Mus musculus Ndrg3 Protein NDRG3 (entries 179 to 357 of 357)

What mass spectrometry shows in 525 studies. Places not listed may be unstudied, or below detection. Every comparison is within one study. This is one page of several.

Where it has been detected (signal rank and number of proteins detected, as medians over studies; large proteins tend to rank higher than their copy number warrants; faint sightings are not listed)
- preMegE bone marrow progenitors [no. 2800 of 4200 (1 study)]
- naive CD8+ T cells [no. 2900 of 4700 (2 studies, 2600 to 3200)]
- MEF cells [no. 3100 of 5100 (1 study)]
- T-cell blasts [no. 2800 of 4100 (1 study)]
- activated CD4+ T cells [no. 2900 of 4400 (1 study)]
- γδT17 cells [no. 3400 of 6100 (1 study)]
- RAW264.7 cells [no. 3100 of 5300 (3 studies, 1800 to 3300)]
- pluripotent stem cells [no. 3600 of 7000 (1 study)]
- liver sinusoidal endothelial cells [no. 3500 of 6500 (1 study)]
- pericytes [no. 3100 of 5000 (1 study)]
- macrophages [no. 3300 of 5500 (2 studies)]
- bone marrow inflammatory monocytes [no. 3600 of 6700 (1 study)]
- paw skin [no. 3700 of 6900 (2 studies, 2900 to 4500)]
- spinal cord macrophages [no. 4100 of 8400 (1 study)]
- cortical GFP-negative cells [no. 3100 of 4700 (1 study)]
- liver [no. 3500 of 5900 (33 studies, middle half 3100 to 4300)]
- pelvis [no. 3500 of 6100 (1 study)]
- retinal progenitor cells [no. 3200 of 4700 (1 study)]
- peritoneal mast cells [no. 3200 of 4700 (1 study)]
- Paneth cells [no. 3100 of 4600 (1 study)]
- spleen B cells [no. 3600 of 5900 (2 studies, 3100 to 4000)]
- forearm bone [no. 3700 of 6400 (1 study)]
- mast cells [no. 3800 of 6600 (1 study)]
- femur [no. 3700 of 6200 (1 study)]
- heart [no. 3300 of 4800 (3 studies, 2000 to 4200)]
- embryo [no. 3500 of 5400 (2 studies, 3400 to 3600)]
- lung fibroblasts [no. 4000 of 7100 (1 study)]
- thoracic aorta [no. 4300 of 7900 (1 study)]
- Th2 cells [no. 4200 of 7100 (1 study)]
- LM3 cells [no. 3800 of 5800 (1 study)]
- splenic red pulp macrophages [no. 4000 of 6400 (1 study)]
- pancreatic epithelial cells [no. 3700 of 5400 (1 study)]
- cardiac outflow tract [no. 4100 of 6200 (1 study)]
- AML cells [no. 3900 of 5600 (1 study)]
- Hepa 1-6 cells [no. 4900 of 7800 (1 study)]
- lymph node T cells [no. 4800 of 7000 (1 study)]

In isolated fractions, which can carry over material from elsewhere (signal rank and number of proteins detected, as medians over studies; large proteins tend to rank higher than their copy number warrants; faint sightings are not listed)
- cerebellum, synaptic membranes [no. 400 of 3000 (1 study)]
- hippocampus, P2 membrane fraction [no. 400 of 2900 (1 study)]
- cerebral cortex, cytosol [no. 720 of 8200 (1 study)]
- hippocampus, cytosol [no. 740 of 7800 (1 study)]
- cerebral cortex, synaptoneurosomes [no. 780 of 8600 (1 study)]
- MH-S cells, extracellular vesicles [no. 560 of 4300 (1 study)]
- frontal cortex, synaptosomes [no. 470 of 3000 (1 study)]
- striatum, synaptosomes [no. 770 of 7800 (1 study)]
- cortical neurons, membranes [no. 430 of 2100 (1 study)]
- cortical neuron neurites, neurites [no. 630 of 4500 (1 study)]
- inferior colliculus, synaptosome-enriched P2 fraction [no. 650 of 4700 (1 study)]
- hippocampus, synaptic membranes [no. 520 of 2900 (1 study)]
- cerebral cortex, synaptosomes [no. 800 of 6400 (2 studies, 790 to 800)]
- prefrontal cortex, synaptic membranes [no. 560 of 3100 (1 study)]
- retina outer nuclear layer, outer nuclear layer [no. 580 of 3200 (1 study)]
- synaptosomes [no. 570 of 3000 (1 study)]
- hippocampus, synaptosomes [no. 740 of 4800 (5 studies, 330 to 870)]
- brain, mitochondria [no. 470 of 1900 (1 study)]
- brain, synaptoneurosomes [no. 730 of 4300 (1 study)]
- retina photoreceptor segments, photoreceptor segments [no. 670 of 3000 (1 study)]
- brain, membranes [no. 870 of 4000 (2 studies, 840 to 900)]
- brain microvessels, microvascular fragments [no. 1300 of 9100 (1 study)]
- striatum, synaptic membranes [no. 700 of 2400 (1 study)]
- brain, synaptic vesicles [no. 830 of 3100 (1 study)]
- retina, membranes [no. 970 of 4200 (1 study)]
- mesothelial cells, cytosol [no. 1000 of 4200 (1 study)]
- brain, nucleus [no. 870 of 3100 (1 study)]
- cortical neuron soma, soma [no. 1400 of 5800 (1 study)]
- brain and spinal cord, myelin [no. 1300 of 4400 (1 study)]
- C2C12 cells, cytoplasm [no. 1700 of 6900 (1 study)]
- kidney, nuclear extract [no. 2100 of 7200 (1 study)]

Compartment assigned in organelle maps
- cytoplasm [liver]

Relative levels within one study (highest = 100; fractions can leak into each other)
- brain 100, kidney 23, liver 18
- blastocyst 100, morula 55, 8-cell embryo 32, late 2-cell embryo 25, down to MII oocytes 24
- BV-2 cells 100, cultured microglia 36, microglia 25
- brain 100, kidney 40, liver 27
- brain 100, small intestine 39, kidney 22, large intestine 19, down to skeletal muscle 8
- dorsal spinal cord 100, dorsal root ganglion 52, sciatic nerve 21, paw skin 16
- fractions of neural stem cells: cytosol 100, whole 72, nucleus 12
- fractions of 4T1 cells: large extracellular vesicles 100, 2800 g pellet 71, blebbisomes 59, small extracellular vesicles 30

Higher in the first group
- LPS and IL-4 (24 h) vs naive [CD19+ B cells sorted from lymph nodes of adult C57BL/6 mice]: 1.6× (n=3)
- anti-IgM (40 h) vs naive [B cells purified from lymph nodes of adult C57BL/6 mice]: 1.6× (n=3)
- anti-IgM + anti-CD40 (40 h) vs naive [B cells purified from lymph nodes of adult C57BL/6 mice]: 1.5× (n=3)
- blastocyst vs full-grown oocyte [blastocysts from C57BL/6J female x PWK/PhJ male mice, cultured in vitro from 8-cell embryos vs full-grown oocytes of C57BL/6J female mice]: quantified only in Blastocyst (n=2)
- C. rodentium-attached vs non-attached cells, wild-type infection at 6 dpi [EpCAM+ colonic epithelial cells sorted from distal colon of C57BL/6 mice]: 1.5× (n=3)
- 96 h vs 0 h [mouse embryonic stem cell-derived gastruloids]: 1.6× (n=3)
- 120 h vs 0 h [mouse embryonic stem cell-derived gastruloids]: 1.7× (n=3)
- differentiated enterocyte-like state (Wnt inhibition with IWP-2) vs crypt-like state (Wnt stimulation with CHIR99021) [mini-gut organoids grown from mouse Lgr5+ intestinal stem cells in Matrigel]: 1.9× (n=3)
- differentiated (Wnt inhibition, IWP-2) vs crypt-like (Wnt stimulation, CHIR99021) [mini-gut organoids grown in Matrigel from mouse Lgr5+ intestinal stem cells]: 1.9× (n=3)
- Coxiella burnetii infection vs uninfected [extracellular vesicles from J774 mouse macrophage cultures]: 1.8×
- Foxn1 overexpression vs GFP control, both in normoxia [cultured mouse keratinocytes co-cultured with dermal fibroblasts]: 3×
- NPLC0393 vs no NPLC0393, both with CCl4 [liver of male C57BL/6 mice]: 1.8× (n=3)
- hepatocyte-specific Atg7 knockout vs control [cytoplasmic fraction of livers from 3-month-old C57BL/6 mice]: 1.6×
- Ndufs4 knockout vs non-targeting control [allograft tumors of mouse melanoma cells grown in C57BL/6 mice]: 1.5× (n=4)
- morula vs 8-cell embryo [mouse oocytes and preimplantation embryos]: 1.7× (n=3)
- valinomycin with oleic acid vs valinomycin alone [mouse NIH-3T3 fibroblasts]: 2.8× (n=3)
- cold (5 °C) vs thermoneutral (30 °C), 3 weeks [subcutaneous white adipose tissue of male C57BL/6J mice]: 1.8× (n=5)

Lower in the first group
- Compound 27 Elovl1 inhibitor (7 days) vs vehicle [membrane fraction of bone marrow cells from INR leukemic mice co-cultured with bone marrow endothelial cells]: 1.7× (n=3)
- CYLD-deficient vs wild-type, day 3 of reprogramming [mouse embryonic fibroblasts and early iPSC colonies during reprogramming with Yamanaka factors]: 1.6× (n=3)
- CYLD-deficient vs wild-type, day 4 of reprogramming [mouse embryonic fibroblasts and early iPSC colonies during reprogramming with Yamanaka factors]: 1.7× (n=3)
- 24 h of epiblast-like cell induction vs untreated [mouse embryonic stem cells (E14TG2a) differentiated towards epiblast-like cells]: 1.9× (n=4)
- 72 h of epiblast-like cell induction vs untreated [mouse embryonic stem cells (E14TG2a) differentiated towards epiblast-like cells]: 1.7× (n=4)
- epiblast-like cells (48 h differentiation) vs naive embryonic stem cells, both wild type [epiblast-like cells differentiated for 48 h from mouse J1 embryonic stem cells vs naive mouse J1 embryonic stem cells cultured in 2i/LIF]: 11× (n=3)
- 6-AN/Cys@ZIF-8 (24 h) vs untreated [mouse Hepa1-6 hepatoma cells]: 1.6× (n=4)
- hypoxia (10% O2) 24 h vs normoxia [mouse HL-1 cardiomyocyte cells]: 2.1× (n=3)
- unilateral ureteral obstruction vs sham operation [kidney of adult mice]: quantified only in Sham (n=5)
- late 1-cell embryo vs MII oocyte [mouse oocytes and preimplantation embryos]: quantified only in MII oocyte (n=3)
- Slc6a6 (TauT) knockout vs wild type [Lin-negative leukemia stem cells sorted from spleens of leukemic mice]: 1.8× (n=5)
- low arginine vs normal arginine medium, both with GCN2iB [mouse MBEC4 brain microvascular endothelial cells]: 1.8× (n=3)
- day 21 vs day 7 of osteogenic differentiation [matrix vesicles isolated from extracellular matrix of MC3T3-E1 mouse osteoblast cultures]: 1.7× (n=3)
- osmotic stress (sucrose 450 mosm/L, 24 h) vs control medium, both Bpgm knockdown [mouse embryonic fibroblast (MEF) cells]: 2.4× (n=5)
- cycloheximide vs control [mouse NIH/3T3 fibroblasts]: 1.6× (n=4)
- postnatal day 5 vs day 2 [oocytes isolated from mouse ovaries]: 2.6× (n=6)
- rd10 retinal degeneration vs wild type [retinas of young adult C57BL/6J mice raised in the dark until P28 then in cyclic light]: 1.6× (n=6)
- CAG-TFAM overexpression vs control [skeletal muscle of C57BL/6N mice]: 2.1× (n=4)
- early pachytene vs zygotene spermatocytes [sorted male germ cells from mouse testis]: 1.6× (n=3)
- activated (CD11a-positive) vs control (CD11a-negative) CD4+ T cells, in wild-type mice [flow-sorted splenic CD4+ T cells from Plasmodium chabaudi-infected mice at day 6 of infection]: 1.6× (n=3)

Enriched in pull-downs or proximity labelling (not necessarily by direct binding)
- APEX2 labeling vs APEX2-negative control [streptavidin pull-downs from medial forebrain bundle of adult mice with APEX2 expressed in dopaminergic neurons]: quantified only in MFB APEX2 (n=4)
- APEX2 labeling vs APEX2-negative control [streptavidin pull-downs from striatum of adult mice with APEX2 expressed in dopaminergic neurons]: quantified only in Str APEX2 (n=4)

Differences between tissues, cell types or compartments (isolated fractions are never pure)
- brain capillary fraction vs whole brain lysate [Mus musculus]: 2.9× lower (n=4)
- isolated brain endothelial cells vs full brain tissue [Mus musculus]: 5.8× lower (n=4)
- GFP-positive interneurons vs GFP-negative cells, both from sham mice [Mus musculus]: 2.5× higher (n=6)
- GFP-positive interneurons vs GFP-negative cells, both sham [Mus musculus]: 2.2× higher (n=6)
- cTECs vs mTECs [Mus musculus]: 1.8× higher (n=3)
- dorsal spinal cord vs dorsal root ganglia [Mus musculus]: 1.9× higher (n=6)
- kidney vs brain [Mus musculus]: 4.3× lower (n=2)
- kidney vs brain [Mus musculus]: 2.6× lower (n=2)
- kidney vs liver, ZT4 [Mus musculus nuclear extract]: 3.6× higher (n=3)
- kidney vs liver, ZT7 [Mus musculus nuclear extract]: 3.6× higher (n=3)
- kidney vs liver, ZT10 [Mus musculus nuclear extract]: 1.9× higher (n=3)
- Lgr5-high cells vs Lgr5-low cells [Mus musculus]: 1.5× lower (n=12)
- liver vs brain [Mus musculus]: 5.5× lower (n=2)
- liver vs brain [Mus musculus]: 3.8× lower (n=2)
- nucleus vs whole cell input [mouse neural stem cells]: 6.2× lower (n=4)
- nucleus vs cytosol [mouse neural stem cells]: 8.9× lower (n=4)
- sorted mast cells vs total peritoneal exudate cells [Mus musculus]: 1.9× higher (n=6)
- TIS vs parental cell lysate [Mus musculus T-cell blasts]: 2.3× higher (n=3)
- exosomes vs parental cell lysate [Mus musculus T-cell blasts]: 6× higher (n=3)
- thymus vs spleen [Mus musculus]: 1.9× higher (n=3)

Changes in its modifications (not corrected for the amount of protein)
- S331 phosphorylation (Q9QYF9): insulin stimulation vs no insulin, both untreated [3T3-L1 adipocytes differentiated in culture from fibroblasts]: 6.2× higher (n=4)
- S331 phosphorylation (Q9QYF9): insulin (100 nM, 10 min) vs no insulin, in control cells [mouse 3T3-L1 adipocytes differentiated in culture]: 3.6× higher (n=6)
- S331 phosphorylation (Q9QYF9): insulin (100 nM, 10 min) vs no insulin, in MPQ-treated cells [mouse 3T3-L1 adipocytes differentiated in culture]: 6.4× higher (n=4)
- S331 phosphorylation (Q9QYF9): JAK2 V617F vs wild-type JAK2, both untreated [mouse Ba/F3 pro-B cells expressing JAK2]: 1.5× higher (n=4)
- S331 phosphorylation (Q9QYF9): EPO vs untreated, wild-type JAK2 [mouse Ba/F3 pro-B cells expressing JAK2]: 1.6× higher (n=4)
- S331 phosphorylation (Q9QYF9): ruxolitinib and EPO vs EPO alone, wild-type JAK2 [mouse Ba/F3 pro-B cells expressing JAK2]: 2.1× lower (n=4)
- S331 phosphorylation (Q9QYF9): quizartinib (24 h) vs untreated [mouse Ba/F3 cells expressing FLT3-ITD with the insertion in the juxtamembrane domain]: 2.3× lower (n=4)
- S331 phosphorylation (Q9QYF9): quizartinib (24 h) vs untreated [mouse Ba/F3 cells expressing FLT3-ITD with the insertion in the tyrosine kinase domain]: 2.8× lower (n=4)
- S331 phosphorylation (Q9QYF9): HBSS starvation (1 h) vs fed DMEM, in ULK1-re-expressing cells [ULK1/ULK2 double knockout mouse embryonic fibroblasts]: 1.8× lower (n=5)
- S331 phosphorylation (UID110431): 0.1 Gy X-rays vs unirradiated, 0.5 h after irradiation [mouse IB10 embryonic stem cells]: 1.5× lower (n=6)
- S331 phosphorylation (Q9QYF9): day 3 vs day 1 after plating, Erk1 R84H [mouse NIH3T3 cell clones stably expressing human Erk1]: 3.8× lower (n=3)
- S331 phosphorylation (Q9QYF9): BVD-523 vs no inhibitor, Erk1 R84S, day 3 [mouse NIH3T3 cell clones stably expressing human Erk1]: 2.5× lower (n=3)
- S333 phosphorylation (Q9QYF9): insulin (100 nM, 10 min) vs no insulin, in control cells [mouse 3T3-L1 adipocytes differentiated in culture]: 3.7× higher (n=6)
- S333 phosphorylation (Q9QYF9): insulin (100 nM, 10 min) vs no insulin, in MPQ-treated cells [mouse 3T3-L1 adipocytes differentiated in culture]: 7.8× higher (n=4)
- S333 phosphorylation (Q9QYF9): dexamethasone vs untreated, both unstimulated [mouse 3T3-L1 adipocytes differentiated in culture]: 2.5× higher (n=4)
- S334 phosphorylation (Q9QYF9): insulin stimulation vs no insulin, both untreated [3T3-L1 adipocytes differentiated in culture from fibroblasts]: 4.1× higher (n=4)
- S334 phosphorylation (Q9QYF9): JAK2 V617F vs wild-type JAK2, both untreated [mouse Ba/F3 pro-B cells expressing JAK2]: 1.7× higher (n=4)
- S334 phosphorylation (Q9QYF9): ruxolitinib and EPO vs EPO alone, wild-type JAK2 [mouse Ba/F3 pro-B cells expressing JAK2]: 2.4× lower (n=4)
- S334 phosphorylation (Q9QYF9): quizartinib (1.5 h) vs untreated [mouse Ba/F3 cells expressing FLT3-ITD with the insertion in the juxtamembrane domain]: 3× lower (n=4)
- S334 phosphorylation (Q9QYF9): quizartinib (24 h) vs untreated [mouse Ba/F3 cells expressing FLT3-ITD with the insertion in the juxtamembrane domain]: 3× lower (n=4)
- S334 phosphorylation (Q9QYF9): quizartinib (24 h) vs untreated [mouse Ba/F3 cells expressing FLT3-ITD with the insertion in the tyrosine kinase domain]: 3.5× lower (n=4)
- S334 phosphorylation (Q9QYF9): day 3 vs day 1 after plating, Erk1 R84H [mouse NIH3T3 cell clones stably expressing human Erk1]: 2.8× lower (n=3)
- S335 phosphorylation (Q9QYF9): JAK2 V617F vs wild-type JAK2, both untreated [mouse Ba/F3 pro-B cells expressing JAK2]: 2.6× higher (n=4)
- S335 phosphorylation (Q9QYF9): EPO vs untreated, wild-type JAK2 [mouse Ba/F3 pro-B cells expressing JAK2]: 2.4× higher (n=4)
- S335 phosphorylation (Q9QYF9): ruxolitinib and EPO vs EPO alone, wild-type JAK2 [mouse Ba/F3 pro-B cells expressing JAK2]: 3.5× lower (n=4)
- S335 phosphorylation (Q9QYF9): MEK inhibitor vs DMSO [mouse Ba/F3 pro-B cells expressing JAK2 V617F]: 2.1× lower (n=4)
- S335 phosphorylation (Q9QYF9): quizartinib (1.5 h) vs untreated [mouse Ba/F3 cells expressing FLT3-ITD with the insertion in the juxtamembrane domain]: 3.4× lower (n=4)
- S335 phosphorylation (Q9QYF9): quizartinib (24 h) vs untreated [mouse Ba/F3 cells expressing FLT3-ITD with the insertion in the juxtamembrane domain]: 2.8× lower (n=4)
- S335 phosphorylation (Q9QYF9): 72 h of epiblast-like cell induction vs untreated [mouse embryonic stem cells (E14TG2a) differentiated towards epiblast-like cells]: quantified only in 0 min (n=4)
- S338 phosphorylation (Q9QYF9): HBSS starvation (1 h) vs fed DMEM, in ULK1-re-expressing cells [ULK1/ULK2 double knockout mouse embryonic fibroblasts]: 2× higher (n=5)
- S341 phosphorylation (Q9QYF9): EPO vs untreated, wild-type JAK2 [mouse Ba/F3 pro-B cells expressing JAK2]: 2.1× lower (n=4)
- S341 phosphorylation (Q9QYF9): Ybx1 shRNA knockdown vs non-targeting shRNA [mouse Ba/F3 pro-B cells expressing JAK2 V617F]: 1.8× higher (n=4)
- S352 phosphorylation (Q9QYF9): ruxolitinib and EPO vs EPO alone, wild-type JAK2 [mouse Ba/F3 pro-B cells expressing JAK2]: 1.6× higher (n=4)
- S352 phosphorylation (Q9QYF9): 32 °C vs 37 °C, both in 350 mOsm/l medium [quiescent primary lung fibroblasts from mice, grown to confluence in culture]: 1.7× higher (n=2)
- S361 phosphorylation (Q9QYF9): insulin (100 nM, 10 min) vs no insulin, in TNF-treated cells [mouse 3T3-L1 adipocytes differentiated in culture]: 1.7× higher (n=4)
- S361 phosphorylation (Q9QYF9): human ULK1 re-expression vs vector control, both starved in HBSS [ULK1/ULK2 double knockout mouse embryonic fibroblasts]: 2.4× lower (n=5)
- S374 phosphorylation (Q9QYF9): TrkC D240A;D242A knock-in vs wild type [cortex of 4-6 week-old mice]: 1.4× lower (n=4)
- T329 phosphorylation (Q9QYF9): insulin stimulation vs no insulin, both untreated [3T3-L1 adipocytes differentiated in culture from fibroblasts]: 3.7× higher (n=4)
- T329 phosphorylation (Q9QYF9): insulin (100 nM, 10 min) vs no insulin, in control cells [mouse 3T3-L1 adipocytes differentiated in culture]: 5.4× higher (n=6)
- T329 phosphorylation (Q9QYF9): TrkC D240A;D242A knock-in vs wild type [cortex of 4-6 week-old mice]: 1.6× lower (n=4)
- T332 phosphorylation (Q9QYF9): insulin (100 nM, 10 min) vs no insulin, in control cells [mouse 3T3-L1 adipocytes differentiated in culture]: 4.2× higher (n=6)
- T332 phosphorylation (Q9QYF9): insulin (100 nM, 10 min) vs no insulin, in dexamethasone-treated cells [mouse 3T3-L1 adipocytes differentiated in culture]: 3.5× higher (n=4)
- T332 phosphorylation (Q9QYF9): insulin (100 nM, 10 min) vs no insulin, in MPQ-treated cells [mouse 3T3-L1 adipocytes differentiated in culture]: 7× higher (n=4)
- T370 phosphorylation (Q9QYF9): TrkC D240A;D242A knock-in vs wild type [cortex of 4-6 week-old mice]: 1.4× lower (n=4)